== SDHB Succinate dehydrogenase [ubiquinone] iron-sulfur subunit, mitochondrial, Homo sapiens (entries 1 to 274 of 1099) ==

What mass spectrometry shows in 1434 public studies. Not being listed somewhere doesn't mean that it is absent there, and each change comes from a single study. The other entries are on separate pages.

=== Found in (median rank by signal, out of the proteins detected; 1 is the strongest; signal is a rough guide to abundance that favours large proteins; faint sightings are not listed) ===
occipital artery	#55 of 4200 (1 study)
temporal artery	#69 of 4200 (1 study)
skin tumor	#150 of 6500 (1 study)
left ventricle	#140 of 5000 (5 studies, 31 to 170)
left ventricle myocardium	#110 of 2700 (3 studies, 26 to 230)
left atrium	#170 of 5300 (1 study)
jejunal enterocytes	#190 of 6200 (1 study)
interventricular septum	#180 of 5400 (1 study)
heart left ventricle	#140 of 3100 (5 studies, 110 to 340)
primary hepatocytes	#180 of 4900 (3 studies, 120 to 310)
right atrium	#190 of 5200 (2 studies, 180 to 190)
kidney tubules	#180 of 5000 (1 study)
NCI-H660 cells	#260 of 9500 (1 study)
LP-1 cells	#250 of 8100 (1 study)
soleus muscle	#200 of 4700 (2 studies, 190 to 210)
bile duct	#200 of 4600 (1 study)
right ventricle myocardium	#160 of 2600 (1 study)
myocardium	#170 of 2800 (1 study)
kidney cortex	#230 of 4600 (2 studies, 170 to 280)
heart	#170 of 2400 (6 studies, 110 to 670)
astrocytes (Homo sapiens with Human immunodeficiency virus 1 with Severe acute respiratory syndrome coronavirus 2)	#270 of 5600 (1 study)
OPM-2 cells	#350 of 8100 (1 study)
iPSC-derived cardioids	#260 of 4600 (1 study)
prostate tumor orthograft (Homo sapiens with Mus musculus)	#220 of 3000 (1 study)
anterior lens capsule	#300 of 5500 (1 study)
skeletal muscle fibers	#190 of 2200 (7 studies, 51 to 430)
sensorimotor cortex	#240 of 3200 (1 study)
astrocytes (Homo sapiens with Severe acute respiratory syndrome coronavirus 2)	#310 of 5600 (1 study)
right atrial appendage	#270 of 3900 (1 study)
liver	#300 of 4700 (21 studies, middle half 260 to 390)
intestinal organoid monolayers (Homo sapiens with microbial community)	#370 of 6300 (1 study)
osteosarcoma cells	#400 of 7100 (1 study)
liver spheroids	#300 of 3700 (2 studies, 220 to 370)
bone marrow plasma cells	#350 of 4900 (2 studies, 240 to 460)
valve interstitial cells	#430 of 7600 (1 study)
OV231 cells	#420 of 7200 (1 study)
pancreatic cancer cells	#400 of 6300 (3 studies, 190 to 2500)
muscle-tendon tissue	#280 of 3000 (1 study)
jejunal mucosa	#400 of 6400 (1 study)
middle temporal gyrus	#290 of 3200 (1 study)
cardiac microtissue	#290 of 3300 (1 study)
kidney	#270 of 2700 (10 studies, middle half 200 to 350)
CD4+CCR6+ T cells	#370 of 5000 (1 study)
skeletal muscle	#240 of 2100 (17 studies, middle half 210 to 360)
colon goblet cells	#440 of 6800 (1 study)
pheochromocytoma cells	#330 of 3600 (1 study)
IGROV1 cells	#400 of 5200 (1 study)
thoracic aorta	#450 of 6800 (1 study)
CaOV3 cells	#390 of 5000 (1 study)
MEG-01 cells	#470 of 7300 (2 studies, 340 to 610)
Flp-In T-REx 293 cells	#510 of 8300 (1 study)
kidney tubulointerstitium	#460 of 6800 (1 study)
SCC-25 cells	#320 of 3300 (1 study)
hepatocytes	#340 of 3500 (7 studies, 220 to 390)
leukemic stem/progenitor cells	#510 of 7800 (1 study)
prefrontal cortex	#410 of 5000 (2 studies, 390 to 430)
type 1 skeletal muscle fibers	#250 of 1900 (1 study)
OVSAHO cells	#420 of 5000 (1 study)
mobilized peripheral blood CD34+ cells	#540 of 8300 (1 study)
midbrain organoids	#490 of 6300 (1 study)
dentate gyrus	#430 of 4900 (1 study)
hepatocyte spheroids	#350 of 3200 (3 studies, 300 to 370)
HMy2.C1R cells	#560 of 7700 (1 study)
22Rv1 cells	#460 of 5100 (9 studies, middle half 350 to 570)
type 2 skeletal muscle fibers	#280 of 1900 (1 study)
acute myeloid leukemia cells	#430 of 4300 (1 study)
KM12L4a cells	#490 of 5600 (1 study)
left atrial appendage	#310 of 2200 (1 study)
exocrine pancreas	#510 of 5800 (2 studies, 380 to 640)
iPSC-derived macrophages	#450 of 4500 (4 studies, 230 to 1000)
H441 cells	#590 of 7600 (3 studies, 530 to 1700)
T-ALL cells	#600 of 7500 (1 study)
CD4+ CAR-T cells	#500 of 5100 (1 study)
KM12C cells	#580 of 6800 (1 study)
Huh7 cells (Homo sapiens with MERS coronavirus)	#580 of 6900 (1 study)
RH36 cells	#460 of 4300 (1 study)
adrenal gland	#560 of 6300 (3 studies, 260 to 610)
osteoblasts	#610 of 7100 (1 study)
proximal tubular epithelial cells	#580 of 6400 (1 study)
astrocytes	#550 of 5600 (1 study)
AML blasts	#560 of 5800 (2 studies, 380 to 740)
293T cells (Homo sapiens with Severe acute respiratory syndrome coronavirus 2)	#640 of 7600 (1 study)
cholangiocytes	#640 of 7500 (1 study)
craniopharyngioma	#450 of 3600 (1 study)
liver metastasis	#620 of 7000 (1 study)
CD8+ CAR-T cells	#600 of 6400 (1 study)
substantia nigra	#520 of 4800 (3 studies, 360 to 530)
BeWo b30 cells	#480 of 4000 (1 study)
NUGC-4 cells	#370 of 2300 (1 study)
HEK293 Flp-In cells	#710 of 8400 (1 study)
retinal pigment epithelium	#650 of 7100 (1 study)
adrenal medulla	#380 of 2400 (1 study)
prostate cancer cells	#520 of 4500 (4 studies, 200 to 740)
oral squamous cell carcinoma	#530 of 4600 (1 study)
ileum	#470 of 3500 (1 study)
MM.1S cells	#600 of 5600 (8 studies, middle half 500 to 950)
HepaRG cells	#370 of 2200 (3 studies, 320 to 380)
EGI-1 cells	#610 of 5800 (1 study)
low-grade serous ovarian carcinoma cell lines	#590 of 5500 (1 study)
Merkel cell carcinoma xenograft tumor (Homo sapiens with Mus musculus)	#830 of 11000 (1 study)
transplanted colon organoids	#550 of 4700 (1 study)
QBI-293 cells	#670 of 7000 (1 study)
jejunal enteroids	#660 of 6700 (1 study)
MD55A3 cells	#710 of 7700 (1 study)
lung microvascular endothelial cells	#560 of 4600 (1 study)
sperm	#420 of 2600 (9 studies, middle half 350 to 570)
HCT-15 cells	#640 of 5900 (2 studies, 520 to 750)
H1299 cells	#710 of 7300 (3 studies, 460 to 770)
NIH:OVCAR-3 cells	#580 of 4900 (1 study)
temporal cortex	#580 of 4800 (2 studies, 380 to 780)
iPSC-derived endothelial cells	#700 of 6700 (1 study)
Huh7 cells (Homo sapiens with SARS coronavirus)	#690 of 6500 (1 study)
MV4-11 cells	#680 of 6300 (6 studies, 530 to 1000)
lung adenocarcinoma cells	#650 of 5600 (3 studies, 440 to 820)
VL-17A cells	#680 of 6100 (1 study)
endothelial colony forming cells	#790 of 8300 (1 study)
iPSC-derived cardiomyocytes	#590 of 4600 (8 studies, middle half 440 to 1000)
OKF6/TERT1 cells	#560 of 4100 (1 study)
Ishikawa cells	#640 of 5400 (2 studies, 600 to 680)
BT12 cells	#420 of 2400 (1 study)
peripheral blood mononuclear cells	#680 of 5900 (5 studies, 560 to 970)
memory T cells	#660 of 5500 (1 study)
cultured adipocytes	#690 of 6000 (1 study)
PEO1 cells	#710 of 6300 (1 study)
premotor cortex	#540 of 3700 (1 study)
neural progenitor cells	#770 of 7300 (3 studies, 710 to 880)
induced hepatocytes	#690 of 5900 (1 study)
HD-MB03 cells	#600 of 4300 (2 studies, 340 to 850)
gastric cancer cell lines	#780 of 7500 (1 study)
terminal ileum	#360 of 1500 (1 study)
RD cells	#810 of 7700 (2 studies, 540 to 1100)
cardiac organoids	#670 of 5200 (2 studies, 490 to 840)
BT-20 cells	#720 of 6000 (2 studies, 660 to 770)
chronic lymphocytic leukemia cells	#570 of 3800 (3 studies, 460 to 900)
LNCaP cells	#720 of 6000 (7 studies, 410 to 1100)
KURAMOCHI cells	#660 of 5100 (1 study)
cerebral cortex	#690 of 5500 (5 studies, 380 to 890)
colon cancer cells	#740 of 6100 (1 study)
pancreatic ductal adenocarcinoma xenograft (Homo sapiens with Mus musculus)	#500 of 2800 (1 study)
CD34+ hematopoietic stem/progenitor cells	#800 of 7000 (1 study)
giant cell tumor of bone cells	#810 of 7000 (1 study)
BLM cells	#850 of 7700 (1 study)
KM12SM cells	#790 of 6700 (1 study)
SF188 cells	#510 of 2800 (1 study)
nasal epithelium ALI culture (Homo sapiens with Severe acute respiratory syndrome coronavirus 2)	#640 of 4300 (1 study)
naive T cells	#710 of 5400 (1 study)
NALM-6 cells	#880 of 8100 (1 study)
pancreatic islets	#670 of 4700 (3 studies, 410 to 1300)
SET-2 cells	#760 of 5900 (1 study)
nasal epithelium ALI culture	#660 of 4300 (1 study)
ovarian tumor	#860 of 7300 (3 studies, 510 to 1200)
Huh7 cells	#850 of 7200 (11 studies, middle half 690 to 1100)
MCF10A cells	#670 of 4500 (10 studies, middle half 670 to 820)
teratoma	#590 of 3400 (1 study)
peripheral blood AML blasts	#750 of 5500 (1 study)
peripheral blood leukemia cells	#760 of 5600 (3 studies, 670 to 800)
pericytes (Homo sapiens with Human immunodeficiency virus 1 with Severe acute respiratory syndrome coronavirus 2)	#820 of 6500 (1 study)
MKN45 cells	#500 of 2400 (1 study)
ES-2 cells	#710 of 4800 (1 study)
enteroids	#810 of 6300 (1 study)
NCI-H929 cells	#940 of 8500 (1 study)
MUTZ-3 cells	#660 of 4200 (1 study)
Flp-In 293 cells	#890 of 7700 (1 study)
gingival fibroblasts (Homo sapiens with Human alphaherpesvirus 1)	#730 of 5200 (1 study)
K562 cells	#790 of 6000 (22 studies, middle half 700 to 1100)
CuFi-5 cells	#620 of 3700 (1 study)
A2780 cells	#800 of 6100 (4 studies, 310 to 1000)
breast cell lines	#500 of 2300 (1 study)
CD4+ T cells	#740 of 5200 (4 studies, 220 to 850)
AML cells	#790 of 5800 (4 studies, 260 to 3300)
SNU-C5 cells (Homo sapiens with Escherichia coli)	#980 of 9100 (1 study)
bladder cancer cell lines	#720 of 4900 (1 study)
LUHMES cells	#710 of 4700 (2 studies, 700 to 720)
amygdala	#430 of 1700 (1 study)
skin mast cells	#560 of 2900 (1 study)
HFFF2 cells (Homo sapiens with Human betaherpesvirus 5)	#860 of 6800 (1 study)
THP-1 cells (Homo sapiens with Semliki Forest virus)	#740 of 4900 (1 study)
LNCaP AI cells	#860 of 6700 (1 study)
SNU-C5 cells	#940 of 8000 (1 study)
HEK293 cells	#800 of 5700 (50 studies, middle half 580 to 1100)
brain	#730 of 4700 (5 studies, 220 to 1100)
GP2d cells	#840 of 6200 (1 study)
colorectal adenoma	#770 of 5200 (2 studies, 620 to 920)
semen	#450 of 1800 (1 study)
SK-N-BE(2) cells	#870 of 6600 (2 studies, 840 to 900)
DAOY cells	#830 of 5900 (2 studies, 790 to 870)
NCI-H292 cells	#480 of 2000 (1 study)
fibroblasts (Homo sapiens with Human betaherpesvirus 5)	#900 of 6900 (1 study)
AMO-1 cells	#680 of 3900 (2 studies, 620 to 750)
nasal mucosa	#690 of 4000 (1 study)
Calu-3 cells	#940 of 7400 (2 studies, 690 to 1200)
breast tumor	#720 of 4400 (6 studies, 200 to 1800)
OECM-1 cells	#900 of 6700 (1 study)
occipital cortex	#680 of 3800 (1 study)
hippocampus	#710 of 4100 (4 studies, 440 to 940)
ovarian carcinoma	#740 of 4400 (1 study)
HSC-6 cells	#630 of 3200 (1 study)
kidney tubular epithelial cells	#1100 of 9200 (1 study)
colon	#740 of 4300 (8 studies, middle half 660 to 870)
A549 cells (Homo sapiens with Influenza A virus)	#940 of 7100 (4 studies, 650 to 1100)
adipocytes	#680 of 3700 (2 studies, 350 to 1000)
iPSC-derived astrocytes	#930 of 6800 (4 studies, 160 to 1700)
IMR-90 cells	#970 of 7500 (1 study)
entorhinal cortex	#780 of 4800 (1 study)
HFFF2 cells	#920 of 6700 (1 study)
T24 cells	#850 of 5700 (3 studies, 470 to 2300)
EBC-1 cells	#800 of 5000 (2 studies, 410 to 1200)
143B cells	#760 of 4500 (1 study)
SK-BR-3 cells	#850 of 5600 (3 studies, 790 to 1200)
placenta barrier model	#970 of 7000 (1 study)
Huh7 xenograft tumor (Homo sapiens with Mus musculus)	#770 of 4400 (1 study)
pericytes (Homo sapiens with Severe acute respiratory syndrome coronavirus 2)	#930 of 6500 (1 study)
colorectal cancer organoids	#790 of 4600 (4 studies, 300 to 1800)
tumor pericytes	#870 of 5600 (1 study)
HEL cells	#860 of 5500 (1 study)
OCI-AML2 cells	#850 of 5200 (2 studies, 620 to 1100)
choroid plexus organoids	#930 of 6300 (1 study)
N/TERT-1 keratinocytes	#980 of 6900 (1 study)
proximal colon	#460 of 1600 (1 study)
brain endothelial cells	#1100 of 8500 (1 study)
high-grade glioma	#800 of 4600 (1 study)
U1 cells (Homo sapiens with Human immunodeficiency virus 1)	#950 of 6400 (1 study)
HFE145 cells	#580 of 2400 (1 study)
bone marrow mesenchymal stromal cells	#830 of 4800 (2 studies, 490 to 1200)
PSN1 cells	#1100 of 8900 (1 study)
LS180 cells	#1200 of 11000 (1 study)
B-ALL cells	#510 of 1800 (1 study)
HMC3 cells	#1100 of 8100 (2 studies, 680 to 1500)
patient-derived tumoroids	#980 of 6600 (1 study)
WaGa cells (Homo sapiens with Merkel cell polyomavirus)	#770 of 4200 (1 study)
HFFF-TERT fibroblasts (Homo sapiens with Human betaherpesvirus 5)	#1000 of 7000 (2 studies, 930 to 1100)
subcutaneous adipose tissue	#670 of 3100 (4 studies, 520 to 830)
T-REx-293 cells	#1000 of 7100 (2 studies, 500 to 1500)
AC16 cells	#970 of 6500 (2 studies, 590 to 1300)
HPAC cells	#590 of 2400 (3 studies, 480 to 920)
HEK293T cells	#880 of 5300 (46 studies, middle half 660 to 1100)
VCaP cells	#960 of 6300 (2 studies, 880 to 1000)
QH cells	#720 of 3500 (1 study)
skull	#870 of 5100 (1 study)
MIA PaCa-2 cells	#870 of 5200 (12 studies, middle half 770 to 1100)
ascending colon	#580 of 2300 (1 study)
SW480 cells	#980 of 6500 (9 studies, middle half 950 to 1400)
air-liquid interface bronchial epithelial cultures (Homo sapiens with Rhinovirus C)	#540 of 1900 (1 study)
OCI-AML3 cells	#810 of 4300 (3 studies, 530 to 990)
lung endothelial cells	#1100 of 8500 (1 study)
aortic endothelial cells	#970 of 6100 (2 studies, 840 to 1100)
JHOC-5 cells	#1000 of 6900 (2 studies, 490 to 1600)
CD8+ T cell clones	#660 of 2800 (1 study)
pancreatic tumor	#880 of 5100 (4 studies, 600 to 960)
temporal lobe	#760 of 3800 (1 study)
HSMM-C3 cells	#800 of 4100 (1 study)
umbilical vein endothelial cells	#910 of 5400 (5 studies, 670 to 1800)
KM12 cells	#920 of 5500 (2 studies, 760 to 1100)
colorectal tumor	#790 of 4000 (5 studies, 440 to 1300)
WM239A cells	#1100 of 7200 (1 study)
cerebellum	#760 of 3700 (5 studies, 550 to 1500)
skin fibroblasts	#820 of 4300 (8 studies, middle half 710 to 1500)
cerebellar cortex	#480 of 1500 (1 study)
bone marrow	#780 of 3800 (2 studies, 580 to 980)
colon mucosa	#770 of 3700 (4 studies, 670 to 970)
HepG2 cells	#960 of 5800 (21 studies, middle half 740 to 1300)
BJ fibroblasts	#630 of 2500 (1 study)
cerebral organoids	#960 of 5700 (8 studies, middle half 870 to 1200)
lung tumor	#870 of 4700 (5 studies, 660 to 990)
BT-549 cells	#970 of 5900 (4 studies, 330 to 1800)
CD8+ T cells	#650 of 2600 (3 studies, 610 to 760)
glioma stem cells	#1100 of 7000 (3 studies, 790 to 1600)
HUVEC-CS cells	#980 of 5900 (1 study)
frontal cortex	#760 of 3500 (6 studies, 300 to 930)
bone marrow mesenchymal stem cells	#810 of 4000 (3 studies, 540 to 840)
iPSC-derived microglia	#880 of 4800 (4 studies, 560 to 1300)
colon submucosa/wall	#700 of 3000 (1 study)
CA1 region of hippocampus	#940 of 5300 (1 study)
B cells	#690 of 2900 (3 studies, 580 to 1200)